## Proteins in serum-free conditioned medium from human NCI-H1437 lung adenocarcinoma cells (1 to 226 of 4523)

NCI-H1437 is a human lung adenocarcinoma cell line. The cells were grown in serum-containing RPMI, washed, and then conditioned serum-free RPMI for 24 hours. The collected medium was cleared and concentrated, and served as one of several tumour secretomes compared for their effects on endothelial cells.

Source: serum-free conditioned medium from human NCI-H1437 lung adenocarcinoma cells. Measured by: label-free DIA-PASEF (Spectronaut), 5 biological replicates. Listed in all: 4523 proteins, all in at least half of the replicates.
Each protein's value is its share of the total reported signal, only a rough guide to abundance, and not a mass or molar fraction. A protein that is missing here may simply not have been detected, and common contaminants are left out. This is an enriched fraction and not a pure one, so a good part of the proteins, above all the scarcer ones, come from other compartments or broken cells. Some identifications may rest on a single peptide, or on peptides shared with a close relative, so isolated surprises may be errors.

| rank | gene name | protein id | protein | abundance (%) | annotated in |
| --- | --- | --- | --- | --- | --- |
| 1 | AKR1C1 | Q04828 | Aldo-keto reductase family 1 member C1 | 2 | cytoplasm and cytosol |
| 2 | ACTB | P60709 | Actin, cytoplasmic 1 | 1.9 | cytoplasm and cytoskeleton |
| 3 | PKM | P14618 | Pyruvate kinase PKM | 1.6 | cytoplasm and nucleus |
| 4 | S100A6 | P06703 | Protein S100-A6 | 1.5 | nucleus and cytoplasm |
| 5 | NQO1 | P15559 | NAD(P)H dehydrogenase [quinone] 1 | 1.3 | cytoplasm and cytosol |
| 6 | ALDOA | P04075 | Fructose-bisphosphate aldolase A | 1.2 | cytoplasm and myofibril |
| 7 | UBB/UBC | P0CG47 | Polyubiquitin-B | 1.2 | cytoplasm and nucleus |
| 8 | CTSL | P07711 | Procathepsin L | 1.1 | lysosome and apical cell membrane |
| 9 | LDHA | P00338 | L-lactate dehydrogenase A chain | 1.1 | cytoplasm |
| 10 | CTSC | P53634 | Dipeptidyl peptidase 1 | 0.92 | lysosome |
| 11 | HSP90AA1 | P07900 | Heat shock protein HSP 90-alpha | 0.81 | nucleus and cytoplasm |
| 12 | TPI1 | P60174 | Triosephosphate isomerase | 0.76 | cytoplasm |
| 13 | H4C1 | P62805 | Histone H4 | 0.76 | nucleus and chromosome |
| 14 | CFL1 | P23528 | Cofilin-1 | 0.75 | nucleus and cytoplasm |
| 15 | EEF1A1 | P68104 | Elongation factor 1-alpha 1 | 0.74 | cytoplasm and nucleus |
| 16 | CLU | P10909 | Clusterin | 0.74 | secreted and cytoplasm |
| 17 | TFF1 | P04155 | Trefoil factor 1 | 0.73 | secreted |
| 18 | IGFBP2 | P18065 | Insulin-like growth factor-binding protein 2 | 0.71 | secreted |
| 19 | AKR1B10 | O60218 | Aldo-keto reductase family 1 member B10 | 0.71 | lysosome and secreted |
| 20 | HSP90AB1 | P08238 | Heat shock protein HSP 90-beta | 0.68 | cytoplasm and melanosome |
| 21 | PRDX1 | Q06830 | Peroxiredoxin-1 | 0.67 | cytoplasm and melanosome |
| 22 | NME2 | P22392 | Nucleoside diphosphate kinase B | 0.66 | cytoplasm and cell projection |
| 23 | PPIA | P62937 | Peptidyl-prolyl cis-trans isomerase A | 0.65 | cytoplasm and secreted |
| 24 | THBS1 | P07996 | Thrombospondin-1 | 0.63 | secreted and cell surface |
| 25 | PDIA3 | P30101 | Protein disulfide-isomerase A3 | 0.63 | endoplasmic reticulum and melanosome |
| 26 | RARRES1 | P49788 | Retinoic acid receptor responder protein 1 | 0.63 | membrane and secreted |
| 27 | C3 | P01024 | Complement C3 | 0.6 | secreted and cell surface |
| 28 | G6PD | P11413 | Glucose-6-phosphate 1-dehydrogenase | 0.5 | cytoplasm and cytosol |
| 29 | YWHAZ | P63104 | 14-3-3 protein zeta/delta | 0.5 | cytoplasm and melanosome |
| 30 | PLTP | P55058 | Phospholipid transfer protein | 0.49 | secreted and nucleus |
| 31 | CST3 | P01034 | Cystatin-C | 0.49 | secreted |
| 32 | HSPA8 | P11142 | Heat shock cognate 71 kDa protein | 0.49 | cytoplasm and melanosome |
| 33 | H3C1/H3-3A/H3-4/… | P68431 | Histone H3.1 | 0.46 | nucleus and chromosome |
| 34 | PGK1 | P00558 | Phosphoglycerate kinase 1 | 0.46 | cytoplasm and cytosol |
| 35 | PGD | P52209 | 6-phosphogluconate dehydrogenase, decarboxylating | 0.45 | cytoplasm |
| 36 | TGFBI | Q15582 | Transforming growth factor-beta-induced protein ig-h3 | 0.42 | secreted and extracellular space |
| 37 | LDHB | P07195 | L-lactate dehydrogenase B chain | 0.42 | cytoplasm and mitochondrion |
| 38 | TKT | P29401 | Transketolase | 0.41 |  |
| 39 | S100P | P25815 | Protein S100-P | 0.4 | nucleus and cytoplasm |
| 40 | LGALS3BP | Q08380 | Galectin-3-binding protein | 0.39 | secreted and extracellular space |
| 41 | P4HB | P07237 | Protein disulfide-isomerase | 0.39 | endoplasmic reticulum and melanosome |
| 42 | HSPE1 | P61604 | 10 kDa heat shock protein, mitochondrial | 0.38 | mitochondrion |
| 43 | CLSTN1 | O94985 | Calsyntenin-1 | 0.37 | postsynaptic cell membrane and endoplasmic reticulum |
| 44 | CPE | P16870 | Carboxypeptidase E | 0.37 | cytoplasmic vesicle and secretory vesicle |
| 45 | PSAP | P07602 | Prosaposin | 0.37 | lysosome and secreted |
| 46 | SPINT1 | O43278 | Kunitz-type protease inhibitor 1 | 0.36 | secreted and cytoplasm |
| 47 | B2M | P61769 | Beta-2-microglobulin | 0.36 | secreted and cell surface |
| 48 | AKR1B1 | P15121 | Aldo-keto reductase family 1 member B1 | 0.36 | cytoplasm |
| 49 | IGFBP4 | P22692 | Insulin-like growth factor-binding protein 4 | 0.36 | secreted |
| 50 | CTSD | P07339 | Cathepsin D | 0.34 | lysosome and melanosome |
| 51 | RDX | P35241 | Radixin | 0.34 | cell membrane and cytoplasm |
| 52 | PPIB | P23284 | Peptidyl-prolyl cis-trans isomerase B | 0.34 | virion and endoplasmic reticulum |
| 53 | EEF2 | P13639 | Elongation factor 2 | 0.33 | cytoplasm and nucleus |
| 54 | GGH | Q92820 | Gamma-glutamyl hydrolase | 0.33 | secreted and extracellular space |
| 55 | TUBB4B | P68371 | Tubulin beta-4B chain | 0.33 | cytoplasm and cytoskeleton |
| 56 | TXN | P10599 | Thioredoxin | 0.32 | nucleus and cytoplasm |
| 57 | HSPA1A/HSPA1B | P0DMV8 | Heat shock 70 kDa protein 1A | 0.31 | cytoplasm and nucleus |
| 58 | AKR1B15 | C9JRZ8 | Aldo-keto reductase family 1 member B15 | 0.3 | mitochondrion and cytoplasm |
| 59 | TIMP1 | P01033 | Metalloproteinase inhibitor 1 | 0.29 | secreted |
| 60 | SMOC1 | Q9H4F8 | SPARC-related modular calcium-binding protein 1 | 0.29 | secreted and extracellular space |
| 61 | ECPAS | Q5VYK3 | Proteasome adapter and scaffold protein ECM29 | 0.29 | endoplasmic reticulum and endosome |
| 62 | PEBP1 | P30086 | Phosphatidylethanolamine-binding protein 1 | 0.27 | cytoplasm |
| 63 | AGRN | O00468 | Agrin | 0.27 | secreted and extracellular space |
| 64 | PRSS23 | O95084 | Serine protease 23 | 0.27 | secreted |
| 65 | ACTBL2 | Q562R1 | Beta-actin-like protein 2 | 0.26 | cytoplasm and cytoskeleton |
| 66 | KRT19 | P08727 | Keratin, type I cytoskeletal 19 | 0.25 |  |
| 67 | H2AC11/H2AC20/H2AC18/… | P0C0S8 | Histone H2A type 1 | 0.25 | nucleus and chromosome |
| 68 | TAGLN2 | P37802 | Transgelin-2 | 0.25 |  |
| 69 | KIF5A | Q12840 | Kinesin heavy chain isoform 5A | 0.25 | cytoplasm and perinuclear region |
| 70 | HSPA5 | P11021 | Endoplasmic reticulum chaperone BiP | 0.24 | endoplasmic reticulum and melanosome |
| 71 | YWHAE | P62258 | 14-3-3 protein epsilon | 0.24 | nucleus and cytoplasm |
| 72 | SERPINE2 | P07093 | Glia-derived nexin | 0.24 | secreted and extracellular space |
| 73 | APP | P05067 | Amyloid-beta precursor protein | 0.24 | cell membrane and membrane |
| 74 | UCHL1 | P09936 | Ubiquitin carboxyl-terminal hydrolase isozyme L1 | 0.23 | cytoplasm and endoplasmic reticulum |
| 75 | PFN1 | P07737 | Profilin-1 | 0.23 | cytoplasm and cytoskeleton |
| 76 | HLA-C | P10321 | HLA class I histocompatibility antigen, C alpha chain | 0.22 | cell membrane and endoplasmic reticulum |
| 77 | MIF | P14174 | Macrophage migration inhibitory factor | 0.22 | secreted and cytoplasm |
| 78 | HEXB | P07686 | Beta-hexosaminidase subunit beta | 0.21 | lysosome and cytoplasmic vesicle |
| 79 | MDH1 | P40925 | Malate dehydrogenase, cytoplasmic | 0.21 | cytoplasm and cytosol |
| 80 | CD44 | P16070 | CD44 antigen | 0.21 | cell membrane and cell projection |
| 81 | SDC1 | P18827 | Syndecan-1 | 0.2 | membrane and secreted |
| 82 | H2BC12/H2BC12L/H2BC5/… | O60814 | Histone H2B type 1-K | 0.2 | nucleus and chromosome |
| 83 | GPI | P06744 | Glucose-6-phosphate isomerase | 0.2 | cytoplasm and secreted |
| 84 | RAN | P62826 | GTP-binding nuclear protein Ran | 0.19 | nucleus and cytoplasm |
| 85 | EIF5A | P63241 | Eukaryotic translation initiation factor 5A-1 | 0.19 | cytoplasm and nucleus |
| 86 | CES1 | P23141 | Liver carboxylesterase 1 | 0.19 | endoplasmic reticulum and cytoplasm |
| 87 | QSOX1 | O00391 | Sulfhydryl oxidase 1 | 0.19 | Golgi and secreted |
| 88 | CTNNA1 | P35221 | Catenin alpha-1 | 0.18 | cytoplasm and cytoskeleton |
| 89 | TALDO1 | P37837 | Transaldolase | 0.18 | nucleus and cytoplasm |
| 90 | HSP90B1 | P14625 | Endoplasmin | 0.17 | endoplasmic reticulum and sarcoplasmic reticulum lumen |
| 91 | GPC1 | P35052 | Glypican-1 | 0.17 | cell membrane and endosome |
| 92 | SLPI | P03973 | Antileukoproteinase | 0.17 | secreted |
| 93 | AMPD3 | Q01432 | AMP deaminase 3 | 0.17 |  |
| 94 | PRDX6 | P30041 | Peroxiredoxin-6 | 0.17 | cytoplasm and lysosome |
| 95 | HNRNPA2B1 | P22626 | Heterogeneous nuclear ribonucleoproteins A2/B1 | 0.17 | nucleus and nucleoplasm |
| 96 | TIMP2 | P16035 | Metalloproteinase inhibitor 2 | 0.17 | secreted |
| 97 | ANP32A | P39687 | Acidic leucine-rich nuclear phosphoprotein 32 family member A | 0.17 | nucleus and cytoplasm |
| 98 | GM2A | P17900 | Ganglioside GM2 activator | 0.17 | lysosome |
| 99 | LXN | Q9BS40 | Latexin | 0.16 | cytoplasm |
| 100 | MSN | P26038 | Moesin | 0.16 | cell membrane and cytoplasm |
| 101 | FASN | P49327 | Fatty acid synthase | 0.16 | cytoplasm and melanosome |
| 102 | PGAM1 | P18669 | Phosphoglycerate mutase 1 | 0.16 |  |
| 103 | LAMB1 | P07942 | Laminin subunit beta-1 | 0.16 | secreted and extracellular space |
| 104 | VASN | Q6EMK4 | Vasorin | 0.15 | membrane and secreted |
| 105 | YWHAB | P31946 | 14-3-3 protein beta/alpha | 0.15 | cytoplasm and melanosome |
| 106 | GDI2 | P50395 | Rab GDP dissociation inhibitor beta | 0.15 | cytoplasm and membrane |
| 107 | RPL12 | P30050 | Large ribosomal subunit protein uL11 | 0.15 | cytoplasm |
| 108 | KYNU | Q16719 | Kynureninase | 0.15 | cytoplasm and cytosol |
| 109 | IDH1 | O75874 | Isocitrate dehydrogenase [NADP] cytoplasmic | 0.14 | cytoplasm and cytosol |
| 110 | PDIA4 | P13667 | Protein disulfide-isomerase A4 | 0.14 | endoplasmic reticulum and melanosome |
| 111 | ENO1 | P06733 | Alpha-enolase | 0.14 | cytoplasm and cell membrane |
| 112 | MDH2 | P40926 | Malate dehydrogenase, mitochondrial | 0.14 | mitochondrion |
| 113 | GOLM1 | Q8NBJ4 | Golgi membrane protein 1 | 0.14 | Golgi |
| 114 | FURIN | P09958 | Furin | 0.14 | Golgi and cell membrane |
| 115 | EEF1G | P26641 | Elongation factor 1-gamma | 0.14 |  |
| 116 | PRDX2 | P32119 | Peroxiredoxin-2 | 0.14 | cytoplasm |
| 117 | HSPA2 | P54652 | Heat shock-related 70 kDa protein 2 | 0.14 | cytoplasm and cytoskeleton |
| 118 | HSPD1 | P10809 | 60 kDa heat shock protein, mitochondrial | 0.14 | mitochondrion |
| 119 | YWHAG | P61981 | 14-3-3 protein gamma | 0.14 | cytoplasm and cytosol |
| 120 | CTSZ | Q9UBR2 | Cathepsin Z | 0.14 | lysosome |
| 121 | ME1 | P48163 | NADP-dependent malic enzyme | 0.14 | cytoplasm |
| 122 | CP | P00450 | Ceruloplasmin | 0.13 | secreted |
| 123 | GSTO1 | P78417 | Glutathione S-transferase omega-1 | 0.13 | cytoplasm and cytosol |
| 124 | SET | Q01105 | Protein SET | 0.13 | cytoplasm and cytosol |
| 125 | DAG1 | Q14118 | Dystroglycan 1 | 0.13 | secreted and extracellular space |
| 126 | CALM1/CALM2/CALM3 | P0DP23 | Calmodulin-1 | 0.13 | cytoplasm and cytoskeleton |
| 127 | ALCAM | Q13740 | CD166 antigen | 0.13 | cell membrane and cell projection |
| 128 | S100A11 | P31949 | Protein S100-A11 | 0.13 | cytoplasm and nucleus |
| 129 | SDF4 | Q9BRK5 | 45 kDa calcium-binding protein | 0.13 | Golgi and cytoplasm |
| 130 | TMSB4X | P62328 | Thymosin beta-4 | 0.13 | cytoplasm and cytoskeleton |
| 131 | BSG | P35613 | Basigin | 0.13 | melanosome and cell membrane |
| 132 | HYDIN | Q4G0P3 | Hydrocephalus-inducing protein homolog | 0.12 | cell projection and cilium |
| 133 | LAMA5 | O15230 | Laminin subunit alpha-5 | 0.12 | secreted and extracellular space |
| 134 | ATP6AP1 | Q15904 | V-type proton ATPase subunit S1 | 0.12 | endoplasmic reticulum and cytoplasmic vesicle |
| 135 | RAD23B | P54727 | UV excision repair protein RAD23 homolog B | 0.12 | nucleus and cytoplasm |
| 136 | GDI1 | P31150 | Rab GDP dissociation inhibitor alpha | 0.12 | cytoplasm and Golgi |
| 137 | VCP | P55072 | Transitional endoplasmic reticulum ATPase | 0.12 | cytoplasm and cytosol |
| 138 | DNASE2 | O00115 | Deoxyribonuclease-2-alpha | 0.12 | lysosome |
| 139 | CMBL | Q96DG6 | Carboxymethylenebutenolidase homolog | 0.12 | cytoplasm and cytosol |
| 140 | KRT8 | P05787 | Keratin, type II cytoskeletal 8 | 0.12 | cytoplasm and nucleus |
| 141 | S100A13 | Q99584 | Protein S100-A13 | 0.12 | cytoplasm and secreted |
| 142 | GAPDH | P04406 | Glyceraldehyde-3-phosphate dehydrogenase | 0.12 | cytoplasm and cytosol |
| 143 | ASAH1 | Q13510 | Acid ceramidase | 0.12 | lysosome and secreted |
| 144 | SLC3A2 | P08195 | Amino acid transporter heavy chain SLC3A2 | 0.11 | apical cell membrane and cell membrane |
| 145 | RPL10A | P62906 | Large ribosomal subunit protein uL1 | 0.11 | cytoplasm |
| 146 | CDH1 | P12830 | Cadherin-1 | 0.11 | cell junction and adherens junction |
| 147 | TFRC | P02786 | Transferrin receptor protein 1 | 0.11 | cell membrane and melanosome |
| 148 | GOT2 | P00505 | Aspartate aminotransferase, mitochondrial | 0.11 | mitochondrion and cell membrane |
| 149 | PABPC1 | P11940 | Polyadenylate-binding protein 1 | 0.11 | cytoplasm and stress granule |
| 150 | KRT18 | P05783 | Keratin, type I cytoskeletal 18 | 0.11 | nucleus and cytoplasm |
| 151 | CTSB | P07858 | Cathepsin B | 0.11 | lysosome and melanosome |
| 152 | FDPS | P14324 | Farnesyl pyrophosphate synthase | 0.11 | cytoplasm |
| 153 | PSMA1 | P25786 | Proteasome subunit alpha type-1 | 0.11 | cytoplasm and nucleus |
| 154 | UGDH | O60701 | UDP-glucose 6-dehydrogenase | 0.11 |  |
| 155 | ACLY | P53396 | ATP-citrate synthase | 0.11 | cytoplasm and cytosol |
| 156 | TPM2 | P07951 | Tropomyosin beta chain | 0.11 | cytoplasm and cytoskeleton |
| 157 | PSMA7 | O14818 | Proteasome subunit alpha type-7 | 0.11 | cytoplasm and nucleus |
| 158 | PCSK9 | Q8NBP7 | Proprotein convertase subtilisin/kexin type 9 | 0.11 | cytoplasm and secreted |
| 159 | AHCY | P23526 | Adenosylhomocysteinase | 0.11 | cytoplasm and melanosome |
| 160 | CRIP1 | P50238 | Cysteine-rich protein 1 | 0.11 |  |
| 161 | DSG2 | Q14126 | Desmoglein-2 | 0.11 | cell membrane and cell junction |
| 162 | COTL1 | Q14019 | Coactosin-like protein | 0.11 | cytoplasm and cytoskeleton |
| 163 | FBLN1 | P23142 | Fibulin-1 | 0.11 | secreted and extracellular space |
| 164 | HSPG2 | P98160 | Basement membrane-specific heparan sulfate proteoglycan core protein | 0.11 | secreted and extracellular space |
| 165 | MYL6B | P14649 | Myosin light chain 6B | 0.11 |  |
| 166 | FLNA | P21333 | Filamin-A | 0.11 | cytoplasm and cell cortex |
| 167 | CBR1 | P16152 | Carbonyl reductase [NADPH] 1 | 0.11 | cytoplasm |
| 168 | SDC4 | P31431 | Syndecan-4 | 0.11 | membrane and secreted |
| 169 | PLOD3 | O60568 | Multifunctional procollagen lysine hydroxylase and glycosyltransferase LH3 | 0.1 | rough endoplasmic reticulum and endoplasmic reticulum |
| 170 | RACK1 | P63244 | Small ribosomal subunit protein RACK1 | 0.1 | cell membrane and cytoplasm |
| 171 | FKBP4 | Q02790 | Peptidyl-prolyl cis-trans isomerase FKBP4 | 0.1 | cytoplasm and cytosol |
| 172 | ANXA2 | P07355 | Annexin A2 | 0.1 | secreted and extracellular space |
| 173 | ALDOC | P09972 | Fructose-bisphosphate aldolase C | 0.1 |  |
| 174 | UBA1 | P22314 | Ubiquitin-like modifier-activating enzyme 1 | 0.1 | cytoplasm and mitochondrion |
| 175 | HNRNPC | P07910 | Heterogeneous nuclear ribonucleoproteins C1/C2 | 0.1 | nucleus |
| 176 | APEX1 | P27695 | DNA repair nuclease/redox regulator APEX1 | 0.097 | nucleus and nucleolus |
| 177 | NUCB1 | Q02818 | Nucleobindin-1 | 0.096 | Golgi and cytoplasm |
| 178 | PSMA5 | P28066 | Proteasome subunit alpha type-5 | 0.096 | cytoplasm and nucleus |
| 179 | PPT1 | P50897 | Palmitoyl-protein thioesterase 1 | 0.096 | lysosome and secreted |
| 180 | CTSH | P09668 | Pro-cathepsin H | 0.095 | lysosome |
| 181 | ADAM10 | O14672 | Disintegrin and metalloproteinase domain-containing protein 10 | 0.095 | cell membrane and Golgi |
| 182 | CALU | O43852 | Calumenin | 0.095 | endoplasmic reticulum and Golgi |
| 183 | TRIP10 | Q15642 | Cdc42-interacting protein 4 | 0.095 | cytoplasm and cytoskeleton |
| 184 | ADGRG6 | Q86SQ4 | Adhesion G-protein coupled receptor G6 | 0.095 | cell membrane |
| 185 | SOD1 | P00441 | Superoxide dismutase [Cu-Zn] | 0.095 | cytoplasm and nucleus |
| 186 | LGALS3 | P17931 | Galectin-3 | 0.094 | cytoplasm and nucleus |
| 187 | PRDX4 | Q13162 | Peroxiredoxin-4 | 0.094 | cytoplasm and endoplasmic reticulum |
| 188 | B4GALT1 | P15291 | Beta-1,4-galactosyltransferase 1 | 0.094 | Golgi and cell membrane |
| 189 | GOT1 | P17174 | Aspartate aminotransferase, cytoplasmic | 0.093 | cytoplasm |
| 190 | TPM3 | P06753 | Tropomyosin alpha-3 chain | 0.093 | cytoplasm and cytoskeleton |
| 191 | SECTM1 | Q8WVN6 | Secreted and transmembrane protein 1 | 0.092 | cell membrane and secreted |
| 192 | NPC2 | P61916 | NPC intracellular cholesterol transporter 2 | 0.092 | secreted and endoplasmic reticulum |
| 193 | CLIC1 | O00299 | Chloride intracellular channel protein 1 | 0.092 | nucleus and cytoplasm |
| 194 | P0DOX8 | P0DOX8 | Immunoglobulin lambda-1 light chain | 0.091 | secreted and cell membrane |
| 195 | NHERF1 | O14745 | Na(+)/H(+) exchange regulatory cofactor NHE-RF1 | 0.091 | cytoplasm and apical cell membrane |
| 196 | LOXL2 | Q9Y4K0 | Lysyl oxidase homolog 2 | 0.09 | secreted and extracellular space |
| 197 | NAMPT | P43490 | Nicotinamide phosphoribosyltransferase | 0.09 | nucleus and cytoplasm |
| 198 | EEF1D | P29692 | Elongation factor 1-delta | 0.09 | nucleus |
| 199 | LGMN | Q99538 | Legumain | 0.089 | lysosome |
| 200 | PA2G4 | Q9UQ80 | Proliferation-associated protein 2G4 | 0.089 | cytoplasm and nucleus |
| 201 | HLA-A | P04439 | HLA class I histocompatibility antigen, A alpha chain | 0.089 | cell membrane and endoplasmic reticulum |
| 202 | PSMA4 | P25789 | Proteasome subunit alpha type-4 | 0.087 | cytoplasm and nucleus |
| 203 | PSMA6 | P60900 | Proteasome subunit alpha type-6 | 0.087 | cytoplasm and nucleus |
| 204 | PDIA6 | Q15084 | Protein disulfide-isomerase A6 | 0.086 | endoplasmic reticulum and cell membrane |
| 205 | PSMB5 | P28074 | Proteasome subunit beta type-5 | 0.086 | cytoplasm and nucleus |
| 206 | SLC7A5 | Q01650 | Large neutral amino acids transporter small subunit 1 | 0.084 | apical cell membrane and cell membrane |
| 207 | MTDH | Q86UE4 | Protein LYRIC | 0.084 | endoplasmic reticulum and nucleus |
| 208 | LAMC1 | P11047 | Laminin subunit gamma-1 | 0.084 | secreted and extracellular space |
| 209 | LMNA | P02545 | Prelamin-A/C | 0.084 | nucleus and nucleoplasm |
| 210 | EIF4A1 | P60842 | Eukaryotic initiation factor 4A-I | 0.081 | cytoplasm and perinuclear region |
| 211 | HYOU1 | Q9Y4L1 | Hypoxia up-regulated protein 1 | 0.081 | endoplasmic reticulum |
| 212 | WDR1 | O75083 | WD repeat-containing protein 1 | 0.081 | cytoplasm and cytoskeleton |
| 213 | POGLUT3 | Q7Z4H8 | Protein O-glucosyltransferase 3 | 0.08 | endoplasmic reticulum |
| 214 | TNFRSF12A | Q9NP84 | Tumor necrosis factor receptor superfamily member 12A | 0.08 | membrane |
| 215 | GNS | P15586 | N-acetylglucosamine-6-sulfatase | 0.08 | lysosome |
| 216 | HINT1 | P49773 | Adenosine 5'-monophosphoramidase HINT1 | 0.079 | cytoplasm and nucleus |
| 217 | GSR | P00390 | Glutathione reductase, mitochondrial | 0.079 | mitochondrion and cytoplasm |
| 218 | DKK1 | O94907 | Dickkopf-related protein 1 | 0.079 | secreted |
| 219 | HNRNPA1 | P09651 | Heterogeneous nuclear ribonucleoprotein A1 | 0.079 | nucleus and cytoplasm |
| 220 | TXNRD1 | Q16881 | Thioredoxin reductase 1, cytoplasmic | 0.079 | cytoplasm and nucleus |
| 221 | PCNA | P12004 | Proliferating cell nuclear antigen | 0.078 | nucleus |
| 222 | RPSA | P08865 | Small ribosomal subunit protein uS2 | 0.078 | cell membrane and cytoplasm |
| 223 | KRT7 | P08729 | Keratin, type II cytoskeletal 7 | 0.078 | cytoplasm |
| 224 | CREG1 | O75629 | Protein CREG1 | 0.077 | secreted |
| 225 | RAB11B | Q15907 | Ras-related protein Rab-11B | 0.077 | recycling endosome membrane and cytoplasmic vesicle |
| 226 | AHSA1 | O95433 | Activator of 90 kDa heat shock protein ATPase homolog 1 | 0.076 | cytoplasm and cytosol |

AKR1C1 and NQO1, both detoxifying enzymes controlled by the oxidative-stress regulator NRF2, are among the most abundant proteins. Lysosomal proteases (cathepsin L, dipeptidyl peptidase 1) and secreted proteins such as trefoil factor 1, IGFBP2, clusterin, thrombospondin-1 and complement C3 also rank high. Several of these secreted proteins point to an epithelial, secretory character.